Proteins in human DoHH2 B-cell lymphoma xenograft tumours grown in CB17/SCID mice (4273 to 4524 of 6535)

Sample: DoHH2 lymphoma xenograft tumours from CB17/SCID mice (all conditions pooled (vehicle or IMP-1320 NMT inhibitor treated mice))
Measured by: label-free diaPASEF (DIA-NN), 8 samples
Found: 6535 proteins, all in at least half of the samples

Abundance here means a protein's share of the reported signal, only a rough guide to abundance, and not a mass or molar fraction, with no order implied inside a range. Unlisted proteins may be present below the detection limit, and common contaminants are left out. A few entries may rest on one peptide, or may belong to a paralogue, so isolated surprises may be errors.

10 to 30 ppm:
{"gene name": "ACD", "protein name": "Adrenocortical dysplasia protein homolog"}
{"gene name": "AGO1", "protein name": "Protein argonaute-1"}
{"gene name": "AGPS", "protein name": "Alkyldihydroxyacetonephosphate synthase, peroxisomal"}
{"gene name": "ALKBH2", "protein name": "DNA oxidative demethylase ALKBH2"}
{"gene name": "AMMECR1L/AMMECR1", "protein name": "AMMECR1-like protein"}
{"gene name": "AMN1", "protein name": "Protein AMN1 homolog"}
{"gene name": "ANKRD40", "protein name": "Ankyrin repeat domain-containing protein 40"}
{"gene name": "ANKZF1", "protein name": "tRNA endonuclease ANKZF1"}
{"gene name": "APTX", "protein name": "Aprataxin"}
{"gene name": "ARID4A", "protein name": "AT-rich interactive domain-containing protein 4A"}
{"gene name": "ARID4B", "protein name": "AT-rich interactive domain-containing protein 4B"}
{"gene name": "ASCC2", "protein name": "Activating signal cointegrator 1 complex subunit 2"}
{"gene name": "ATAD1", "protein name": "Outer mitochondrial transmembrane helix translocase"}
{"gene name": "BAD", "protein name": "Bcl2-associated agonist of cell death"}
{"gene name": "BARD1", "protein name": "BRCA1-associated RING domain protein 1"}
{"gene name": "BCOR", "protein name": "BCL-6 corepressor"}
{"gene name": "BET1L", "protein name": "BET1-like protein"}
{"gene name": "BICRA", "protein name": "BRD4-interacting chromatin-remodeling complex-associated protein"}
{"gene name": "BIRC5", "protein name": "Baculoviral IAP repeat-containing protein 5"}
{"gene name": "BORCS5", "protein name": "BLOC-1-related complex subunit 5"}
{"gene name": "BRD3", "protein name": "Bromodomain-containing protein 3"}
{"gene name": "BRIP1", "protein name": "Fanconi anemia group J protein"}
{"gene name": "BSDC1", "protein name": "BSD domain-containing protein 1"}
{"gene name": "BUD13", "protein name": "BUD13 homolog"}
{"gene name": "CALCOCO1", "protein name": "Calcium-binding and coiled-coil domain-containing protein 1"}
{"gene name": "CARD11", "protein name": "Caspase recruitment domain-containing protein 11"}
{"gene name": "CCP110", "protein name": "Centriolar coiled-coil protein of 110 kDa"}
{"gene name": "CDC20", "protein name": "Cell division cycle protein 20 homolog"}
{"gene name": "CDC25B", "protein name": "M-phase inducer phosphatase 2"}
{"gene name": "CDC34", "protein name": "Ubiquitin-conjugating enzyme E2 R1"}
{"gene name": "CDC42SE2", "protein name": "CDC42 small effector protein 2"}
{"gene name": "CDCA2", "protein name": "Cell division cycle-associated protein 2"}
{"gene name": "CDK13", "protein name": "Cyclin-dependent kinase 13"}
{"gene name": "CENPC", "protein name": "Centromere protein C"}
{"gene name": "CENPM", "protein name": "Centromere protein M"}
{"gene name": "CENPS", "protein name": "Centromere protein S"}
{"gene name": "CHML", "protein name": "Rab proteins geranylgeranyltransferase component A 2"}
{"gene name": "CHMP5", "protein name": "Charged multivesicular body protein 5"}
{"gene name": "CHTF18", "protein name": "Chromosome transmission fidelity protein 18 homolog"}
{"gene name": "CKAP2L", "protein name": "Cytoskeleton-associated protein 2-like"}
{"gene name": "CNN1", "protein name": "Calponin-1"}
{"gene name": "COL6A1", "protein name": "Collagen alpha-1(VI) chain"}
{"gene name": "COQ5", "protein name": "2-methoxy-6-polyprenyl-1,4-benzoquinol methylase, mitochondrial"}
{"gene name": "COX6C", "protein name": "Cytochrome c oxidase subunit 6C"}
{"gene name": "CSNK1G1/CSNK1G3", "protein name": "Casein kinase I isoform gamma-1"}
{"gene name": "CYRIA", "protein name": "CYFIP-related Rac1 interactor A"}
{"gene name": "DCAF8", "protein name": "DDB1- and CUL4-associated factor 8"}
{"gene name": "DCP1B", "protein name": "mRNA-decapping enzyme 1B"}
{"gene name": "DDHD2", "protein name": "Triacylglycerol hydrolase DDHD2"}
{"gene name": "DDRGK1", "protein name": "DDRGK domain-containing protein 1"}
{"gene name": "DDX11/DDX11L8", "protein name": "ATP-dependent DNA helicase DDX11"}
{"gene name": "DECR2", "protein name": "Peroxisomal 2,4-dienoyl-CoA reductase [(3E)-enoyl-CoA-producing]"}
{"gene name": "DEF8", "protein name": "Differentially expressed in FDCP 8 homolog"}
{"gene name": "DICER1", "protein name": "Endoribonuclease Dicer"}
{"gene name": "DMXL1", "protein name": "DmX-like protein 1"}
{"gene name": "DNAJC10", "protein name": "DnaJ homolog subfamily C member 10"}
{"gene name": "DTD2", "protein name": "D-aminoacyl-tRNA deacylase 2"}
{"gene name": "DXO", "protein name": "Decapping and exoribonuclease protein"}
{"gene name": "DYNC2I2", "protein name": "Cytoplasmic dynein 2 intermediate chain 2"}
{"gene name": "EEF1AKMT4-ECE2", "protein name": "EEF1AKMT4-ECE2 readthrough transcript protein"}
{"gene name": "EMC2", "protein name": "ER membrane protein complex subunit 2"}
{"gene name": "ERCC3", "protein name": "General transcription and DNA repair factor IIH helicase/translocase subunit XPB"}
{"gene name": "ESCO2", "protein name": "N-acetyltransferase ESCO2"}
{"gene name": "EXOC4", "protein name": "Exocyst complex component 4"}
{"gene name": "FANCD2", "protein name": "Fanconi anemia group D2 protein"}
{"gene name": "FBXO5", "protein name": "F-box only protein 5"}
{"gene name": "FBXW8", "protein name": "F-box/WD repeat-containing protein 8"}
{"gene name": "FDFT1", "protein name": "Squalene synthase"}
{"gene name": "FEM1B", "protein name": "Protein fem-1 homolog B"}
{"gene name": "FHIP2A", "protein name": "FHF complex subunit HOOK interacting protein 2A"}
{"gene name": "FKBPL", "protein name": "FK506-binding protein-like"}
{"gene name": "FOXK2", "protein name": "Forkhead box protein K2"}
{"gene name": "FRA10AC1", "protein name": "Protein FRA10AC1"}
{"gene name": "FSTL1", "protein name": "Follistatin-related protein 1"}
{"gene name": "FTH1", "protein name": "Ferritin heavy chain"}
{"gene name": "FTSJ3", "protein name": "pre-rRNA 2'-O-ribose RNA methyltransferase FTSJ3"}
{"gene name": "FYB1", "protein name": "FYN-binding protein 1"}
{"gene name": "GALNT7", "protein name": "N-acetylgalactosaminyltransferase 7"}
{"gene name": "GBP1", "protein name": "Guanylate-binding protein 1"}
{"gene name": "GGA3", "protein name": "ADP-ribosylation factor-binding protein GGA3"}
{"gene name": "GLMN", "protein name": "Glomulin"}
{"gene name": "GMIP", "protein name": "GEM-interacting protein"}
{"gene name": "GOLGA2", "protein name": "Golgin subfamily A member 2"}
{"gene name": "GOSR2", "protein name": "Golgi SNAP receptor complex member 2"}
{"gene name": "GPATCH4", "protein name": "G patch domain-containing protein 4"}
{"gene name": "GTF2E2", "protein name": "Transcription initiation factor IIE subunit beta"}
{"gene name": "GTF2H4", "protein name": "General transcription factor IIH subunit 4"}
{"gene name": "GTPBP6", "protein name": "Putative GTP-binding protein 6"}
{"gene name": "HAUS6", "protein name": "HAUS augmin-like complex subunit 6"}
{"gene name": "HMBOX1", "protein name": "Homeobox-containing protein 1"}
{"gene name": "IER3IP1", "protein name": "Immediate early response 3-interacting protein 1"}
{"gene name": "IFIT1", "protein name": "Antiviral innate immune response effector IFIT1"}
{"gene name": "IFT74", "protein name": "Intraflagellar transport protein 74 homolog"}
{"gene name": "INIP", "protein name": "SOSS complex subunit C"}
{"gene name": "IRF2BPL", "protein name": "Probable E3 ubiquitin-protein ligase IRF2BPL"}
{"gene name": "ITCH/WWP1", "protein name": "E3 ubiquitin-protein ligase Itchy homolog"}
{"gene name": "KCNAB1", "protein name": "Voltage-gated potassium channel subunit beta-1"}
{"gene name": "KCTD5", "protein name": "BTB/POZ domain-containing protein KCTD5"}
{"gene name": "KIF20A", "protein name": "Kinesin-like protein KIF20A"}
{"gene name": "KPTN", "protein name": "KICSTOR complex protein kaptin"}
{"gene name": "KRR1", "protein name": "KRR1 small subunit processome component homolog"}
{"gene name": "LAS1L", "protein name": "Ribosomal biogenesis protein LAS1L"}
{"gene name": "LLGL1", "protein name": "Lethal(2) giant larvae protein homolog 1"}
{"gene name": "LRCH3", "protein name": "DISP complex protein LRCH3"}
{"gene name": "LRCH4", "protein name": "Leucine-rich repeat and calponin homology domain-containing protein 4"}
{"gene name": "LRIF1", "protein name": "Ligand-dependent nuclear receptor-interacting factor 1"}
{"gene name": "LSM7", "protein name": "U6 snRNA-associated Sm-like protein LSm7"}
{"gene name": "M6PR", "protein name": "Cation-dependent mannose-6-phosphate receptor"}
{"gene name": "MAB21L1", "protein name": "Putative nucleotidyltransferase MAB21L1"}
{"gene name": "MAN2A1", "protein name": "Alpha-mannosidase 2"}
{"gene name": "MED1", "protein name": "Mediator of RNA polymerase II transcription subunit 1"}
{"gene name": "MED11", "protein name": "Mediator of RNA polymerase II transcription subunit 11"}
{"gene name": "METTL15", "protein name": "12S rRNA N(4)-cytidine methyltransferase METTL15"}
{"gene name": "METTL17", "protein name": "Ribosome assembly protein METTL17, mitochondrial"}
{"gene name": "MMS19", "protein name": "MMS19 nucleotide excision repair protein homolog"}
{"gene name": "MOSPD2", "protein name": "Motile sperm domain-containing protein 2"}
{"gene name": "MPZ", "protein name": "Myelin protein P0"}
{"gene name": "MSRA", "protein name": "Mitochondrial peptide methionine sulfoxide reductase"}
{"gene name": "MT-ND2", "protein name": "NADH-ubiquinone oxidoreductase chain 2"}
{"gene name": "MYEF2", "protein name": "Myelin expression factor 2"}
{"gene name": "MYL4", "protein name": "Myosin light chain 4"}
{"gene name": "NDUFAF5", "protein name": "Arginine-hydroxylase NDUFAF5, mitochondrial"}
{"gene name": "NDUFB5", "protein name": "NADH dehydrogenase [ubiquinone] 1 beta subcomplex subunit 5, mitochondrial"}
{"gene name": "NFRKB", "protein name": "Nuclear factor related to kappa-B-binding protein"}
{"gene name": "NHEJ1", "protein name": "Non-homologous end-joining factor 1"}
{"gene name": "NID2", "protein name": "Nidogen-2"}
{"gene name": "NIPBL", "protein name": "Nipped-B-like protein"}
{"gene name": "NMNAT1", "protein name": "Nicotinamide/nicotinic acid mononucleotide adenylyltransferase 1"}
{"gene name": "NOP10", "protein name": "H/ACA ribonucleoprotein complex subunit 3"}
{"gene name": "NOP9", "protein name": "Nucleolar protein 9"}
{"gene name": "NPC2", "protein name": "NPC intracellular cholesterol transporter 2"}
{"gene name": "NPEPL1", "protein name": "Probable aminopeptidase NPEPL1"}
{"gene name": "NPRL3", "protein name": "GATOR1 complex protein NPRL3"}
{"gene name": "NR2C2", "protein name": "Nuclear receptor subfamily 2 group C member 2"}
{"gene name": "NUDT19", "protein name": "Acyl-coenzyme A diphosphatase NUDT19"}
{"gene name": "NUDT8", "protein name": "Mitochondrial coenzyme A diphosphatase NUDT8"}
{"gene name": "NUP188", "protein name": "Nucleoporin NUP188"}
{"gene name": "OBI1", "protein name": "ORC ubiquitin ligase 1"}
{"gene name": "OIP5", "protein name": "Protein Mis18-beta"}
{"gene name": "ORC4", "protein name": "Origin recognition complex subunit 4"}
{"gene name": "ORC6", "protein name": "Origin recognition complex subunit 6"}
{"gene name": "OSBPL10", "protein name": "Oxysterol-binding protein-related protein 10"}
{"gene name": "OSBPL2", "protein name": "Oxysterol-binding protein-related protein 2"}
{"gene name": "OSGEPL1", "protein name": "tRNA N6-adenosine threonylcarbamoyltransferase, mitochondrial"}
{"gene name": "OTUD4", "protein name": "OTU domain-containing protein 4"}
{"gene name": "OVCA2", "protein name": "Esterase OVCA2"}
{"gene name": "OXR1", "protein name": "Oxidation resistance protein 1"}
{"gene name": "PAIP2B", "protein name": "Polyadenylate-binding protein-interacting protein 2B"}
{"gene name": "PAK4", "protein name": "Serine/threonine-protein kinase PAK 4"}
{"gene name": "PANK1/PANK3", "protein name": "Pantothenate kinase 1"}
{"gene name": "PARP2", "protein name": "Poly [ADP-ribose] polymerase 2"}
{"gene name": "PARS2", "protein name": "Probable proline--tRNA ligase, mitochondrial"}
{"gene name": "PBXIP1", "protein name": "Pre-B-cell leukemia transcription factor-interacting protein 1"}
{"gene name": "PCYT1A/PCYT1B", "protein name": "Choline-phosphate cytidylyltransferase A"}
{"gene name": "PDCD11", "protein name": "Protein RRP5 homolog"}
{"gene name": "PELI1", "protein name": "E3 ubiquitin-protein ligase pellino homolog 1"}
{"gene name": "PEX14", "protein name": "Peroxisomal membrane protein PEX14"}
{"gene name": "PFKFB1/PFKFB4", "protein name": "6-phosphofructo-2-kinase/fructose-2,6-bisphosphatase 1"}
{"gene name": "PHF14", "protein name": "PHD finger protein 14"}
{"gene name": "PIK3R4", "protein name": "Phosphoinositide 3-kinase regulatory subunit 4"}
{"gene name": "POLE2", "protein name": "DNA polymerase epsilon subunit 2"}
{"gene name": "PPCDC", "protein name": "Phosphopantothenoylcysteine decarboxylase"}
{"gene name": "PPP1R35", "protein name": "Protein phosphatase 1 regulatory subunit 35"}
{"gene name": "PPP4R3B", "protein name": "Serine/threonine-protein phosphatase 4 regulatory subunit 3B"}
{"gene name": "PRCP", "protein name": "Lysosomal Pro-X carboxypeptidase"}
{"gene name": "PRDM15", "protein name": "PR domain zinc finger protein 15"}
{"gene name": "PXN", "protein name": "Paxillin"}
{"gene name": "RAB23", "protein name": "Ras-related protein Rab-23"}
{"gene name": "RAD17", "protein name": "Cell cycle checkpoint protein RAD17"}
{"gene name": "RAD51D", "protein name": "DNA repair protein RAD51 homolog 4"}
{"gene name": "RANBP10", "protein name": "Ran-binding protein 10"}
{"gene name": "RASSF6", "protein name": "Ras association domain-containing protein 6"}
{"gene name": "RBCK1", "protein name": "RanBP-type and C3HC4-type zinc finger-containing protein 1"}
{"gene name": "RBM12B", "protein name": "RNA-binding protein 12B"}
{"gene name": "RCC1L", "protein name": "RCC1-like G exchanging factor-like protein"}
{"gene name": "RCCD1", "protein name": "RCC1 domain-containing protein 1"}
{"gene name": "RMND5A", "protein name": "E3 ubiquitin-protein transferase RMND5A"}
{"gene name": "RNF123", "protein name": "E3 ubiquitin-protein ligase RNF123"}
{"gene name": "RPF2", "protein name": "Ribosome production factor 2 homolog"}
{"gene name": "RPS6KA4", "protein name": "Ribosomal protein S6 kinase alpha-4"}
{"gene name": "RSF1", "protein name": "Remodeling and spacing factor 1"}
{"gene name": "RTN3", "protein name": "Reticulon-3"}
{"gene name": "SAC3D1", "protein name": "SAC3 domain-containing protein 1"}
{"gene name": "SAP30", "protein name": "Histone deacetylase complex subunit SAP30"}
{"gene name": "SBF1/MTMR2", "protein name": "Myotubularin-related protein 5"}
{"gene name": "SDHD", "protein name": "Succinate dehydrogenase [ubiquinone] cytochrome b small subunit, mitochondrial"}
{"gene name": "SERGEF", "protein name": "Secretion-regulating guanine nucleotide exchange factor"}
{"gene name": "SERPINA10", "protein name": "Protein Z-dependent protease inhibitor"}
{"gene name": "SFN", "protein name": "14-3-3 protein sigma"}
{"gene name": "SHPK", "protein name": "Sedoheptulokinase"}
{"gene name": "SIRT2", "protein name": "NAD-dependent protein deacetylase sirtuin-2"}
{"gene name": "SKP2", "protein name": "S-phase kinase-associated protein 2"}
{"gene name": "SLAIN2", "protein name": "SLAIN motif-containing protein 2"}
{"gene name": "SLC15A4", "protein name": "Solute carrier family 15 member 4"}
{"gene name": "SLC25A13", "protein name": "Electrogenic aspartate/glutamate antiporter SLC25A13, mitochondrial"}
{"gene name": "SLC25A19", "protein name": "Mitochondrial thiamine pyrophosphate carrier"}
{"gene name": "SLC44A2", "protein name": "Choline transporter-like protein 2"}
{"gene name": "SMAD5", "protein name": "Mothers against decapentaplegic homolog 5"}
{"gene name": "SMG8", "protein name": "Nonsense-mediated mRNA decay factor SMG8"}
{"gene name": "SNTB2", "protein name": "Beta-2-syntrophin"}
{"gene name": "SP4", "protein name": "Transcription factor Sp4"}
{"gene name": "SPAST", "protein name": "Spastin"}
{"gene name": "SPON1", "protein name": "Spondin-1"}
{"gene name": "SSBP2", "protein name": "Single-stranded DNA-binding protein 2"}
{"gene name": "ST14", "protein name": "Suppressor of tumorigenicity 14 protein"}
{"gene name": "SYMPK", "protein name": "Symplekin"}
{"gene name": "SYNE1", "protein name": "Nesprin-1"}
{"gene name": "TAF12", "protein name": "Transcription initiation factor TFIID subunit 12"}
{"gene name": "TARBP2", "protein name": "RISC-loading complex subunit TARBP2"}
{"gene name": "TBC1D24", "protein name": "TBC1 domain family member 24"}
{"gene name": "TBL2", "protein name": "Transducin beta-like protein 2"}
{"gene name": "TCEA2", "protein name": "Transcription elongation factor A protein 2"}
{"gene name": "TDRD7", "protein name": "Tudor domain-containing protein 7"}
{"gene name": "TM9SF2", "protein name": "Transmembrane 9 superfamily member 2"}
{"gene name": "TM9SF3", "protein name": "Transmembrane 9 superfamily member 3"}
{"gene name": "TMEM102", "protein name": "Transmembrane protein 102"}
{"gene name": "TNFAIP8", "protein name": "Tumor necrosis factor alpha-induced protein 8"}
{"gene name": "TNRC6B", "protein name": "Trinucleotide repeat-containing gene 6B protein"}
{"gene name": "TRAM1", "protein name": "Translocating chain-associated membrane protein 1"}
{"gene name": "TRAPPC6A", "protein name": "Trafficking protein particle complex subunit 6A"}
{"gene name": "TRIM72", "protein name": "Tripartite motif-containing protein 72"}
{"gene name": "TRIT1", "protein name": "tRNA dimethylallyltransferase"}
{"gene name": "TRMU", "protein name": "Mitochondrial tRNA-specific 2-thiouridylase 1"}
{"gene name": "TTC19", "protein name": "Tetratricopeptide repeat protein 19, mitochondrial"}
{"gene name": "TTK", "protein name": "Dual specificity protein kinase TTK"}
{"gene name": "TUT1", "protein name": "Speckle targeted PIP5K1A-regulated poly(A) polymerase"}
{"gene name": "TXNL4B", "protein name": "Thioredoxin-like protein 4B"}
{"gene name": "TYW5", "protein name": "tRNA wybutosine-synthesizing protein 5"}
{"gene name": "UBE2H", "protein name": "Ubiquitin-conjugating enzyme E2 H"}
{"gene name": "UBP1", "protein name": "Upstream-binding protein 1"}
{"gene name": "UBR1", "protein name": "E3 ubiquitin-protein ligase UBR1"}
{"gene name": "UBR2", "protein name": "E3 ubiquitin-protein ligase UBR2"}
{"gene name": "UCK1", "protein name": "Uridine-cytidine kinase 1"}
{"gene name": "UGT1A5", "protein name": "UDP-glucuronosyltransferase 1A5"}
{"gene name": "UTP6", "protein name": "U3 small nucleolar RNA-associated protein 6 homolog"}
{"gene name": "VCAN", "protein name": "Versican core protein"}
{"gene name": "VIRMA", "protein name": "Protein virilizer homolog"}
{"gene name": "VPS18", "protein name": "Vacuolar protein sorting-associated protein 18 homolog"}
{"gene name": "VTN", "protein name": "Vitronectin"}
{"gene name": "VWA5A", "protein name": "von Willebrand factor A domain-containing protein 5A"}
{"gene name": "WAC", "protein name": "WW domain-containing adapter protein with coiled-coil"}
{"gene name": "WASH3P/WASH2P", "protein name": "Putative WAS protein family homolog 3"}
{"gene name": "WDR37", "protein name": "WD repeat-containing protein 37"}
{"gene name": "WDR55", "protein name": "WD repeat-containing protein 55"}
{"gene name": "YIPF4", "protein name": "Protein YIPF4"}
{"gene name": "ZC3H7A", "protein name": "Zinc finger CCCH domain-containing protein 7A"}
{"gene name": "ZFYVE16", "protein name": "Zinc finger FYVE domain-containing protein 16"}
{"gene name": "ZMPSTE24", "protein name": "CAAX prenyl protease 1 homolog"}
{"gene name": "ZNF148", "protein name": "Zinc finger protein 148"}
{"gene name": "ZNF608", "protein name": "Zinc finger protein 608"}
{"gene name": "ZNF787", "protein name": "Zinc finger protein 787"}
{"gene name": "ZWILCH", "protein name": "Protein zwilch homolog"}